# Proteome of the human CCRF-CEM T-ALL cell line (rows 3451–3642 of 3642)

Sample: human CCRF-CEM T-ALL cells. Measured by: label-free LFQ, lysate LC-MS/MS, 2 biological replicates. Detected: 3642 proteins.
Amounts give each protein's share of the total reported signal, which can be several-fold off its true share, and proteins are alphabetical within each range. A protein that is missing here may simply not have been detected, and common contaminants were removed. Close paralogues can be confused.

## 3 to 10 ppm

| Gene name | Accession | Protein |
| --- | --- | --- |
| ERCC1 | P07992 | DNA excision repair protein ERCC-1 |
| KHDRBS3 | O75525 | KH domain-containing, RNA-binding, signal transduction-associated protein 3 |
| PXK/GPATCH3 | Q7Z7A4 | PX domain-containing protein kinase-like protein |
| SUN1 | O94901 | SUN domain-containing protein 1 |

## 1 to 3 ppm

| Gene name | Accession | Protein |
| --- | --- | --- |
| AATF | Q9NY61 | Protein AATF |
| ACD | Q96AP0 | Adrenocortical dysplasia protein homolog |
| AFTPH | Q6ULP2 | Aftiphilin |
| ALG9 | Q9H6U8 | Alpha-1,2-mannosyltransferase ALG9 |
| AMFR | Q9UKV5 | E3 ubiquitin-protein ligase AMFR |
| ANAPC10 | Q9UM13 | Anaphase-promoting complex subunit 10 |
| ANGEL2 | Q5VTE6 | Protein angel homolog 2 |
| ARFIP2 | P53365 | Arfaptin-2 |
| ARHGAP26 | Q9UNA1 | Rho GTPase-activating protein 26 |
| ARID4B | Q4LE39 | AT-rich interactive domain-containing protein 4B |
| ASPM | Q8IZT6 | Abnormal spindle-like microcephaly-associated protein |
| ATAD5 | Q96QE3 | ATPase family AAA domain-containing protein 5 |
| ATP2B1/ATP2B3 | P20020 | Plasma membrane calcium-transporting ATPase 1 |
| ATP6AP1 | Q15904 | V-type proton ATPase subunit S1 |
| ATRN | O75882 | Attractin |
| BAZ2A | Q9UIF9 | Bromodomain adjacent to zinc finger domain protein 2A |
| BCL11A | Q9H165 | BCL11 transcription factor A |
| BORCS6 | Q96GS4 | BLOC-1-related complex subunit 6 |
| BRD1 | O95696 | Bromodomain-containing protein 1 |
| CASKIN2 | Q8WXE0 | Caskin-2 |
| CCDC134 | Q9H6E4 | Coiled-coil domain-containing protein 134 |
| CCP110 | O43303 | Centriolar coiled-coil protein of 110 kDa |
| CDK4 | P11802 | Cyclin-dependent kinase 4 |
| CENPS | Q8N2Z9 | Centromere protein S |
| CEP250 | Q9BV73 | Centrosome-associated protein CEP250 |
| CEP78 | Q5JTW2 | Centrosomal protein of 78 kDa |
| CEP85 | Q6P2H3 | Centrosomal protein of 85 kDa |
| CERS2 | Q96G23 | Ceramide synthase 2 |
| CHTF8 | P0CG13 | Chromosome transmission fidelity protein 8 homolog |
| CKAP2L | Q8IYA6 | Cytoskeleton-associated protein 2-like |
| CLP1 | Q92989 | Polyribonucleotide 5'-hydroxyl-kinase Clp1 |
| COG4 | Q9H9E3 | Conserved oligomeric Golgi complex subunit 4 |
| COQ5 | Q5HYK3 | 2-methoxy-6-polyprenyl-1,4-benzoquinol methylase, mitochondrial |
| COQ9 | O75208 | Ubiquinone biosynthesis protein COQ9, mitochondrial |
| CREBBP | Q92793 | CREB-binding protein |
| CRIPT | Q9P021 | Cysteine-rich PDZ-binding protein |
| CSNK1G2/CSNK1G3 | P78368 | Casein kinase I isoform gamma-2 |
| CTNNB1 | P35222 | Catenin beta-1 |
| CTU1 | Q7Z7A3 | Cytoplasmic tRNA 2-thiolation protein 1 |
| CXXC1 | Q9P0U4 | CXXC-type zinc finger protein 1 |
| CYBA | P13498 | Cytochrome b-245 light chain |
| DCTN6 | O00399 | Dynactin subunit 6 |
| DIAPH3 | Q9NSV4 | Protein diaphanous homolog 3 |
| DYM | Q7RTS9 | Dymeclin |
| DYNC1LI2 | O43237 | Cytoplasmic dynein 1 light intermediate chain 2 |
| EIF4G3 | O43432 | Eukaryotic translation initiation factor 4 gamma 3 |
| ESCO2 | Q56NI9 | N-acetyltransferase ESCO2 |
| FAM111A | Q96PZ2 | Serine protease FAM111A |
| FAM118B | Q9BPY3 | Protein FAM118B |
| FAM241A | Q8N8J7 | Uncharacterized protein FAM241A |
| FAS | P25445 | Tumor necrosis factor receptor superfamily member 6 |
| FLOT2 | Q14254 | Flotillin-2 |
| GAN | Q9H2C0 | Gigaxonin |
| GMEB1 | Q9Y692 | Glucocorticoid modulatory element-binding protein 1 |
| GMIP | Q9P107 | GEM-interacting protein |
| GPALPP1 | Q8IXQ4 | GPALPP motifs-containing protein 1 |
| GPATCH11 | Q8N954 | G patch domain-containing protein 11 |
| GRK3 | P35626 | G protein-coupled receptor kinase 3 |
| GSTCD | Q8NEC7 | Glutathione S-transferase C-terminal domain-containing protein |
| HELZ | P42694 | Probable helicase with zinc finger domain |
| INPP5K | Q9BT40 | Inositol polyphosphate 5-phosphatase K |
| INTS5 | Q6P9B9 | Integrator complex subunit 5 |
| ISCA2 | Q86U28 | Iron-sulfur cluster assembly 2 homolog, mitochondrial |
| ITGA6 | P23229 | Integrin alpha-6 |
| ITK | Q08881 | Tyrosine-protein kinase ITK/TSK |
| ITPR2 | Q14571 | Inositol 1,4,5-trisphosphate-gated calcium channel ITPR2 |
| KDM3A | Q9Y4C1 | Lysine-specific demethylase 3A |
| KDM6A/UTY | O15550 | Lysine-specific demethylase 6A |
| KIF20B | Q96Q89 | Kinesin-like protein KIF20B |
| KIF3A | Q9Y496 | Kinesin-like protein KIF3A |
| KNOP1 | Q1ED39 | Lysine-rich nucleolar protein 1 |
| L3MBTL2 | Q969R5 | Lethal(3)malignant brain tumor-like protein 2 |
| LENG1 | Q96BZ8 | Leukocyte receptor cluster member 1 |
| LIN54 | Q6MZP7 | Protein lin-54 homolog |
| LY6H | O94772 | Lymphocyte antigen 6H |
| MAN2A1/MAN2A2 | Q16706 | Alpha-mannosidase 2 |
| MAP4K5/MAP4K3 | Q9Y4K4 | Mitogen-activated protein kinase kinase kinase kinase 5 |
| MASTL | Q96GX5 | Serine/threonine-protein kinase greatwall |
| MED27 | Q6P2C8 | Mediator of RNA polymerase II transcription subunit 27 |
| MED28 | Q9H204 | Mediator of RNA polymerase II transcription subunit 28 |
| MITD1 | Q8WV92 | MIT domain-containing protein 1 |
| MLF2 | Q15773 | Myeloid leukemia factor 2 |
| MORC2 | Q9Y6X9 | ATPase MORC2 |
| MORF4L2 | Q15014 | Mortality factor 4-like protein 2 |
| MRGBP | Q9NV56 | MRG/MORF4L-binding protein |
| MRM1 | Q6IN84 | rRNA methyltransferase 1, mitochondrial |
| MRPL27 | Q9P0M9 | Large ribosomal subunit protein bL27m |
| MRPL40 | Q9NQ50 | Large ribosomal subunit protein mL40 |
| MRTFB | Q9ULH7 | Myocardin-related transcription factor B |
| MT-ND4 | P03905 | NADH-ubiquinone oxidoreductase chain 4 |
| MTSS2 | Q765P7 | Protein MTSS 2 |
| MYB | P10242 | Transcriptional activator Myb |
| N4BP1 | O75113 | NEDD4-binding protein 1 |
| NAA40 | Q86UY6 | N-alpha-acetyltransferase 40 |
| NAPRT | Q6XQN6 | Nicotinate phosphoribosyltransferase |
| NEO1 | Q92859 | Neogenin |
| NEU1 | Q99519 | Sialidase-1 |
| NMRAL1 | Q9HBL8 | NmrA-like family domain-containing protein 1 |
| NOM1 | Q5C9Z4 | Nucleolar MIF4G domain-containing protein 1 |
| NSMCE1 | Q8WV22 | Non-structural maintenance of chromosomes element 1 homolog |
| ORC6 | Q9Y5N6 | Origin recognition complex subunit 6 |
| OTUD4 | Q01804 | OTU domain-containing protein 4 |
| OVCA2 | Q8WZ82 | Esterase OVCA2 |
| OXR1 | Q8N573 | Oxidation resistance protein 1 |
| PARD3 | Q8TEW0 | Partitioning defective 3 homolog |
| PATZ1 | Q9HBE1 | POZ-, AT hook-, and zinc finger-containing protein 1 |
| PEA15 | Q15121 | Astrocytic phosphoprotein PEA-15 |
| PHC3 | Q8NDX5 | Polyhomeotic-like protein 3 |
| PI4KB | Q9UBF8 | Phosphatidylinositol 4-kinase beta |
| PKMYT1 | Q99640 | Membrane-associated tyrosine- and threonine-specific cdc2-inhibitory kinase |
| PLCG2 | P16885 | 1-phosphatidylinositol 4,5-bisphosphate phosphodiesterase gamma-2 |
| PLEKHA2 | Q9HB19 | Pleckstrin homology domain-containing family A member 2 |
| PNISR | Q8TF01 | Arginine/serine-rich protein PNISR |
| PNKD | Q8N490 | Probable thioesterase PNKD |
| PRKCH/PRKCE | P24723 | Protein kinase C eta type |
| PRR12 | Q9ULL5 | Proline-rich protein 12 |
| PSD4 | Q8NDX1 | PH and SEC7 domain-containing protein 4 |
| PSTPIP2 | Q9H939 | Proline-serine-threonine phosphatase-interacting protein 2 |
| PTPRA | P18433 | Receptor-type tyrosine-protein phosphatase alpha |
| PTTG1/PTTG2 | O95997 | Securin |
| PURB | Q96QR8 | Transcriptional regulator protein Pur-beta |
| PYCR1 | P32322 | Pyrroline-5-carboxylate reductase 1, mitochondrial |
| RAB4A | P20338 | Ras-related protein Rab-4A |
| RAPGEF6/RAPGEF2 | Q8TEU7 | Rap guanine nucleotide exchange factor 6 |
| RIPOR1 | Q6ZS17 | Rho family-interacting cell polarization regulator 1 |
| RMI1 | Q9H9A7 | RecQ-mediated genome instability protein 1 |
| RNASEH1 | O60930 | Ribonuclease H1 |
| RNF149 | Q8NC42 | E3 ubiquitin-protein ligase RNF149 |
| RNF168 | Q8IYW5 | E3 ubiquitin-protein ligase RNF168 |
| RNF31 | Q96EP0 | E3 ubiquitin-protein ligase RNF31 |
| RRAGA/RRAGB | Q7L523 | Ras-related GTP-binding protein A |
| SAC3D1 | A6NKF1 | SAC3 domain-containing protein 1 |
| SCFD2 | Q8WU76 | Sec1 family domain-containing protein 2 |
| SEC22A | Q96IW7 | Vesicle-trafficking protein SEC22a |
| SETD1A/SETD1B | O15047 | Histone-lysine N-methyltransferase SETD1A |
| SETMAR | Q53H47 | Histone-lysine N-methyltransferase SETMAR |
| SFXN4 | Q6P4A7 | Sideroflexin-4 |
| SGPP1 | Q9BX95 | Sphingosine-1-phosphate phosphatase 1 |
| SINHCAF | Q9NP50 | SIN3-HDAC complex-associated factor |
| SLC35B2 | Q8TB61 | Adenosine 3'-phospho 5'-phosphosulfate transporter 1 |
| SLC5A6 | Q9Y289 | Sodium-dependent multivitamin transporter |
| SLX9 | Q9NSI2 | Ribosome biogenesis protein SLX9 homolog |
| SMIM20 | Q8N5G0 | Small integral membrane protein 20 |
| SNTB2 | Q13425 | Beta-2-syntrophin |
| SNUPN | O95149 | Snurportin-1 |
| SP100/SP140L | P23497 | Nuclear autoantigen Sp-100 |
| SPNS1 | Q9H2V7 | Protein spinster homolog 1 |
| SRSF8 | Q9BRL6 | Serine/arginine-rich splicing factor 8 |
| STX17 | P56962 | Syntaxin-17 |
| SV2A | Q7L0J3 | Synaptic vesicle glycoprotein 2A |
| TBC1D2B | Q9UPU7 | TBC1 domain family member 2B |
| TNFAIP2 | Q03169 | Tumor necrosis factor alpha-induced protein 2 |
| TRAM1 | Q15629 | Translocating chain-associated membrane protein 1 |
| TREX1 | Q9NSU2 | Three-prime repair exonuclease 1 |
| TTC5 | Q8N0Z6 | Tetratricopeptide repeat protein 5 |
| TUBAL3 | A6NHL2 | Tubulin alpha chain-like 3 |
| TUT4 | Q5TAX3 | Terminal uridylyltransferase 4 |
| UBL7 | Q96S82 | Ubiquitin-like protein 7 |
| USP36 | Q9P275 | Ubiquitin carboxyl-terminal hydrolase 36 |
| USP4 | Q13107 | Ubiquitin carboxyl-terminal hydrolase 4 |
| VPS26C | O14972 | Vacuolar protein sorting-associated protein 26C |
| VTI1A | Q96AJ9 | Vesicle transport through interaction with t-SNAREs homolog 1A |
| WFS1 | O76024 | Wolframin |
| WWC2 | Q6AWC2 | Protein WWC2 |
| XRCC3 | O43542 | DNA repair protein XRCC3 |
| YEATS4 | O95619 | YEATS domain-containing protein 4 |
| ZEB1 | P37275 | Zinc finger E-box-binding homeobox 1 |
| ZFAND2B | Q8WV99 | AN1-type zinc finger protein 2B |
| ZFAND5 | O76080 | AN1-type zinc finger protein 5 |
| ZNF24 | P17028 | Zinc finger protein 24 |
| ZNF609 | O15014 | Zinc finger protein 609 |

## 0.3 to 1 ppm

| Gene name | Accession | Description |
| --- | --- | --- |
| DPH6 | Q7L8W6 | Diphthine--ammonia ligase |
| ERICH1 | Q86X53 | Glutamate-rich protein 1 |
| FAM120C | Q9NX05 | Constitutive coactivator of PPAR-gamma-like protein 2 |
| FBXO28 | Q9NVF7 | F-box only protein 28 |
| FLVCR1 | Q9Y5Y0 | Choline/ethanolamine transporter FLVCR1 |
| LRIF1 | Q5T3J3 | Ligand-dependent nuclear receptor-interacting factor 1 |
| OTUD5 | Q96G74 | OTU domain-containing protein 5 |
| PEX1 | O43933 | Peroxisomal ATPase PEX1 |
| POLR2M/MYZAP | P0CAP2 | DNA-directed RNA polymerase II subunit GRINL1A |
| RNASEL | Q05823 | 2-5A-dependent ribonuclease |
| RNF123 | Q5XPI4 | E3 ubiquitin-protein ligase RNF123 |
| RNF169 | Q8NCN4 | E3 ubiquitin-protein ligase RNF169 |
| USP32 | Q8NFA0 | Ubiquitin carboxyl-terminal hydrolase 32 |
| USP34 | Q70CQ2 | Ubiquitin carboxyl-terminal hydrolase 34 |
| ZDHHC5 | Q9C0B5 | Palmitoyltransferase ZDHHC5 |
| ZNF217/ZNF516/ZNF536 | O75362 | Zinc finger protein 217 |

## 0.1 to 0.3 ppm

| Gene name | Accession | Description |
| --- | --- | --- |
| MGRN1/RNF157 | O60291 | E3 ubiquitin-protein ligase MGRN1 |